Title: 5-Aminoimidazole-4-carboxamide

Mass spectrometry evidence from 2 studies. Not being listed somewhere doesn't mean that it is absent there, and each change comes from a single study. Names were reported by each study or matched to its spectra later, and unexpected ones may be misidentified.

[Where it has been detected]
intestinal lumen (Homo sapiens)	1 study
stool (Homo sapiens)	1 study
bone marrow (Mus musculus)	1 study